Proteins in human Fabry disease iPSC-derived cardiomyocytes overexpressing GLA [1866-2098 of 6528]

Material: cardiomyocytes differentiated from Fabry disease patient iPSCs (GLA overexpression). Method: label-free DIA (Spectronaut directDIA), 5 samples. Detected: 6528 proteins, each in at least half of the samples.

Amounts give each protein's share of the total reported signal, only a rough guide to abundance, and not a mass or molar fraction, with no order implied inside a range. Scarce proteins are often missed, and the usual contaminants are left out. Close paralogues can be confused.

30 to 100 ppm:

| gene | name |
| --- | --- |
| ACOT13 | Acyl-coenzyme A thioesterase 13 |
| ACYP1 | Acylphosphatase-1 |
| ADA | Adenosine deaminase |
| ADK | Adenosine kinase |
| AGFG1 | Arf-GAP domain and FG repeat-containing protein 1 |
| AGPS | Alkyldihydroxyacetonephosphate synthase, peroxisomal |
| ALCAM | CD166 antigen |
| ALDH4A1 | Delta-1-pyrroline-5-carboxylate dehydrogenase, mitochondrial |
| ANK3 | Ankyrin-3 |
| ANKFY1 | Rabankyrin-5 |
| APOOL | MICOS complex subunit MIC27 |
| ARAP1 | Arf-GAP with Rho-GAP domain, ANK repeat and PH domain-containing protein 1 |
| ARHGEF7 | Rho guanine nucleotide exchange factor 7 |
| ASS1 | Argininosuccinate synthase |
| ATP6V1C1 | V-type proton ATPase subunit C 1 |
| ATP6V1F | V-type proton ATPase subunit F |
| ATXN10 | Ataxin-10 |
| B4DLN1 | readthrough, cDNA FLJ60124, highly similar to Mitochondrial dicarboxylate carrier |
| BAK1 | Bcl-2 homologous antagonist/killer |
| BCL2L13 | Bcl-2-like protein 13 |
| BPNT2 | Golgi-resident adenosine 3',5'-bisphosphate 3'-phosphatase |
| BST1 | ADP-ribosyl cyclase/cyclic ADP-ribose hydrolase 2 |
| C11orf68 | UPF0696 protein C11orf68 |
| C1orf198 | Uncharacterized protein C1orf198 |
| CAPRIN1 | Caprin-1 |
| CAST | Calpastatin |
| CAT | Catalase |
| CAVIN2 | Caveolae-associated protein 2 |
| CCDC6 | Coiled-coil domain-containing protein 6 |
| CDC42BPB | Serine/threonine-protein kinase MRCK beta |
| CDH11 | Cadherin-11 |
| CDK5RAP3 | CDK5 regulatory subunit-associated protein 3 |
| CDKAL1 | Threonylcarbamoyladenosine tRNA methylthiotransferase |
| CDKN2B | Cyclin-dependent kinase 4 inhibitor B |
| CES1 | Liver carboxylesterase 1 |
| CHMP5 | Charged multivesicular body protein 5 |
| CIAO2B | Cytosolic iron-sulfur assembly component 2B |
| CLDN6 | Claudin-6 |
| CLUH | Isoform of O75153, Clustered mitochondria protein homolog |
| CMBL | Carboxymethylenebutenolidase homolog |
| COMT | Catechol O-methyltransferase |
| COMTD1 | Catechol O-methyltransferase domain-containing protein 1 |
| CORO7 | Coronin-7 |
| CPD | Carboxypeptidase D |
| CPQ | Carboxypeptidase Q |
| CSDE1 | Cold shock domain-containing protein E1 |
| CTBP2 | C-terminal-binding protein 2 |
| CTPS2 | CTP synthase 2 |
| CUL1 | Cullin-1 |
| CUL5 | Cullin-5 |
| CYP2S1 | Cytochrome P450 2S1 |
| CZIB | CXXC motif containing zinc binding protein |
| DAXX | Death domain-associated protein 6 |
| DDX18 | ATP-dependent RNA helicase DDX18 |
| DDX46 | Probable ATP-dependent RNA helicase DDX46 |
| DDX50 | ATP-dependent RNA helicase DDX50 |
| DIS3L2 | DIS3-like exonuclease 2 |
| DOCK7 | Dedicator of cytokinesis protein 7 |
| DYSF | Dysferlin |
| EDC3 | Enhancer of mRNA-decapping protein 3 |
| EFHD2 | EF-hand domain-containing protein D2 |
| EIF2B1 | Translation initiation factor eIF2B subunit alpha |
| EMC1 | ER membrane protein complex subunit 1 |
| EMC4 | ER membrane protein complex subunit 4 |
| ENSA | Alpha-endosulfine |
| EPDR1 | Mammalian ependymin-related protein 1 |
| EPS15 | Epidermal growth factor receptor substrate 15 |
| ETHE1 | Persulfide dioxygenase ETHE1, mitochondrial |
| EXOC4 | Exocyst complex component 4 |
| EXOC7 | Exocyst complex component 7 |
| FAM114A1 | Protein NOXP20 |
| FAM98B | Protein FAM98B |
| FBXO22 | F-box only protein 22 |
| FTSJ3 | pre-rRNA 2'-O-ribose RNA methyltransferase FTSJ3 |
| FUS | RNA-binding protein FUS |
| FZD2 | Frizzled-2 |
| GATD1 | Glutamine amidotransferase-like class 1 domain-containing protein 1 |
| GLS | Glutaminase kidney isoform, mitochondrial |
| GMPR2 | GMP reductase 2 |
| GNG2 | Guanine nucleotide-binding protein G(I)/G(S)/G(O) subunit gamma-2 |
| GPAA1 | GPI-anchor transamidase component GPAA1 |
| GSDME | Gasdermin-E |
| GSK3B | Glycogen synthase kinase-3 beta |
| GSTT1 | Glutathione S-transferase theta-1 |
| HABP4 | Intracellular hyaluronan-binding protein 4 |
| HCCS | Holocytochrome c-type synthase |
| HIP1 | Huntingtin-interacting protein 1 |
| HMGCS1 | Hydroxymethylglutaryl-CoA synthase, cytoplasmic |
| HSPA13 | Heat shock 70 kDa protein 13 |
| HTRA2 | Serine protease HTRA2, mitochondrial |
| IPO4 | Importin-4 |
| ISOC2 | Isochorismatase domain-containing protein 2 |
| ITGA5 | Integrin alpha-5 |
| KANK2 | KN motif and ankyrin repeat domain-containing protein 2 |
| KLHL4 | Kelch-like protein 4 |
| LAMA2 | Laminin subunit alpha-2 |
| LAMTOR1 | Ragulator complex protein LAMTOR1 |
| LRBA | Isoform of P50851, Lipopolysaccharide-responsive and beige-like anchor protein |
| LRRFIP1 | Leucine-rich repeat flightless-interacting protein 1 |
| LSM14A | Protein LSM14 homolog A |
| LSM7 | U6 snRNA-associated Sm-like protein LSm7 |
| M6PR | Cation-dependent mannose-6-phosphate receptor |
| MANBA | Beta-mannosidase |
| MAP2K1 | Dual specificity mitogen-activated protein kinase kinase 1 |
| MCFD2 | Multiple coagulation factor deficiency protein 2 |
| MCM2 | DNA replication licensing factor MCM2 |
| MCM4 | DNA replication licensing factor MCM4 |
| MCRIP1 | Mapk-regulated corepressor-interacting protein 1 |
| MMAB | Corrinoid adenosyltransferase MMAB |
| MRPL15 | Large ribosomal subunit protein uL15m |
| MRPL28 | Large ribosomal subunit protein bL28m |
| MRPL3 | Large ribosomal subunit protein uL3m |
| MRPL37 | Large ribosomal subunit protein mL37 |
| MRPL50 | Large ribosomal subunit protein mL50 |
| MRPL58 | Large ribosomal subunit protein mL62 |
| MRPS2 | Small ribosomal subunit protein uS2m |
| MVD | Diphosphomevalonate decarboxylase |
| MYO1B | Unconventional myosin-Ib |
| N4BP1 | NEDD4-binding protein 1 |
| NAGLU | Alpha-N-acetylglucosaminidase |
| NDUFA7 | NADH dehydrogenase [ubiquinone] 1 alpha subcomplex subunit 7 |
| NDUFB5 | NADH dehydrogenase [ubiquinone] 1 beta subcomplex subunit 5, mitochondrial |
| NDUFB9 | NADH dehydrogenase [ubiquinone] 1 beta subcomplex subunit 9 |
| NIT2 | Omega-amidase NIT2 |
| NOC4L | Nucleolar complex protein 4 homolog |
| NOLC1 | Nucleolar and coiled-body phosphoprotein 1 |
| NOMO3/NOMO2 | BOS complex subunit NOMO3 |
| NRP2 | Neuropilin-2 |
| NTMT1 | N-terminal Xaa-Pro-Lys N-methyltransferase 1 |
| NUDCD2 | NudC domain-containing protein 2 |
| NUDT16L1 | Tudor-interacting repair regulator protein |
| P3H2 | Prolyl 3-hydroxylase 2 |
| PACSIN2 | Protein kinase C and casein kinase substrate in neurons protein 2 |
| PAPSS2 | Bifunctional 3'-phosphoadenosine 5'-phosphosulfate synthase 2 |
| PDHX | Pyruvate dehydrogenase protein X component, mitochondrial |
| PDXDC1 | Pyridoxal-dependent decarboxylase domain-containing protein 1 |
| PDZRN3 | E3 ubiquitin-protein ligase PDZRN3 |
| PGAM2 | Phosphoglycerate mutase 2 |
| PGAM5 | Serine/threonine-protein phosphatase PGAM5, mitochondrial |
| PGM2L1 | Glucose 1,6-bisphosphate synthase |
| PHPT1 | 14 kDa phosphohistidine phosphatase |
| PI4KA | Phosphatidylinositol 4-kinase alpha |
| PITPNB | Phosphatidylinositol transfer protein beta isoform |
| PLAA | Phospholipase A-2-activating protein |
| PLEKHA7 | Isoform of Q6IQ23, Pleckstrin homology domain-containing family A member 7 |
| PMPCB | Mitochondrial-processing peptidase subunit beta |
| PMVK | Phosphomevalonate kinase |
| PNPLA6 | Patatin-like phospholipase domain-containing protein 6 |
| PNPT1 | Polyribonucleotide nucleotidyltransferase 1, mitochondrial |
| POFUT2 | GDP-fucose protein O-fucosyltransferase 2 |
| POGLUT3 | Protein O-glucosyltransferase 3 |
| PPCS | Phosphopantothenate--cysteine ligase |
| PPP4R1 | Serine/threonine-protein phosphatase 4 regulatory subunit 1 |
| PRCP | Lysosomal Pro-X carboxypeptidase |
| PRPF31 | U4/U6 small nuclear ribonucleoprotein Prp31 |
| PTEN | Phosphatidylinositol 3,4,5-trisphosphate 3-phosphatase and dual-specificity protein phosphatase PTEN |
| RAB35 | Ras-related protein Rab-35 |
| RAE1 | mRNA export factor RAE1 |
| RANBP2 | E3 SUMO-protein ligase RanBP2 |
| RAP1GDS1 | Rap1 GTPase-GDP dissociation stimulator 1 |
| RAVER1 | Isoform of Q8IY67, Ribonucleoprotein PTB-binding 1 |
| RBFOX2 | RNA binding protein fox-1 homolog 2 |
| RBM25 | RNA-binding protein 25 |
| RELA | Isoform of Q04206, RELA protein |
| RFC2 | Replication factor C subunit 2 |
| RPE | Ribulose-phosphate 3-epimerase |
| RPL36A/RPL36AL | Large ribosomal subunit protein eL42 |
| RPRD1B | Regulation of nuclear pre-mRNA domain-containing protein 1B |
| SACM1L | Phosphatidylinositol-3-phosphatase SAC1 |
| SDF2L1 | Stromal cell-derived factor 2-like protein 1 |
| SDF4 | 45 kDa calcium-binding protein |
| SEC24B | Protein transport protein Sec24B |
| SEC61A1 | Protein transport protein Sec61 subunit alpha isoform 1 |
| SELENOF | Selenoprotein F |
| SERPINB8 | Serpin B8 |
| SF3B4 | Splicing factor 3B subunit 4 |
| SGSH | N-sulphoglucosamine sulphohydrolase |
| SLC12A4 | Solute carrier family 12 member 4 |
| SLITRK4 | SLIT and NTRK-like protein 4 |
| SMARCD1 | SWI/SNF-related matrix-associated actin-dependent regulator of chromatin subfamily D member 1 |
| SMCHD1 | Structural maintenance of chromosomes flexible hinge domain-containing protein 1 |
| SMDT1 | Essential MCU regulator, mitochondrial |
| SMYD1 | Histone-lysine N-methyltransferase SMYD1 |
| SNTB2 | Beta-2-syntrophin |
| SNX4 | Sorting nexin-4 |
| SPTLC1 | Serine palmitoyltransferase 1 |
| SRP72 | Signal recognition particle subunit SRP72 |
| SRR | Serine racemase |
| SRSF9 | Serine/arginine-rich splicing factor 9 |
| STAM | Signal transducing adapter molecule 1 |
| STAU1 | Double-stranded RNA-binding protein Staufen homolog 1 |
| STIM1 | Stromal interaction molecule 1 |
| STRIP1 | Striatin-interacting protein 1 |
| STX8 | Syntaxin-8 |
| STXBP6 | Syntaxin-binding protein 6 |
| SUPT16H | FACT complex subunit SPT16 |
| TBCD | Tubulin-specific chaperone D |
| TECR | Very-long-chain enoyl-CoA reductase |
| TFAM | Transcription factor A, mitochondrial |
| THRAP3 | Thyroid hormone receptor-associated protein 3 |
| TMED2 | Isoform of Q15363, Transmembrane emp24 domain-containing protein 2 |
| TMED4 | Transmembrane emp24 domain-containing protein 4 |
| TMEM109 | Voltage-gated monoatomic cation channel TMEM109 |
| TMEM33 | Transmembrane protein 33 |
| TMEM97 | Sigma intracellular receptor 2 |
| TMT1A | Thiol S-methyltransferase TMT1A |
| TMX2 | Thioredoxin-related transmembrane protein 2 |
| TMX4 | Thioredoxin-related transmembrane protein 4 |
| TOM1L2 | TOM1-like protein 2 |
| TOP2B | DNA topoisomerase 2-beta |
| TPR | Nucleoprotein TPR |
| TRA2A | Transformer-2 protein homolog alpha |
| TRAM1 | Translocating chain-associated membrane protein 1 |
| TRNT1 | CCA tRNA nucleotidyltransferase 1, mitochondrial |
| TUBG2 | Tubulin gamma-2 chain |
| TXNRD2 | Thioredoxin reductase 2, mitochondrial |
| UBA2 | SUMO-activating enzyme subunit 2 |
| UBA3 | NEDD8-activating enzyme E1 catalytic subunit |
| UBAP2 | Ubiquitin-associated protein 2 |
| UBE2E3 | Ubiquitin-conjugating enzyme E2 E3 |
| UBE2G1 | Ubiquitin-conjugating enzyme E2 G1 |
| UBXN7 | UBX domain-containing protein 7 |
| UFC1 | Ubiquitin-fold modifier-conjugating enzyme 1 |
| UQCRB | Cytochrome b-c1 complex subunit 7 |
| VAMP2 | Vesicle-associated membrane protein 2 |
| VPS28 | Vacuolar protein sorting-associated protein 28 homolog |
| VPS37A | Vacuolar protein sorting-associated protein 37A |
| WASL | Actin nucleation-promoting factor WASL |
| YIPF5 | Protein YIPF5 |
| YLPM1 | YLP motif-containing protein 1 |
| ZMPSTE24 | CAAX prenyl protease 1 homolog |
| ZNF326 | DBIRD complex subunit ZNF326 |
| ZPR1 | Zinc finger protein ZPR1 |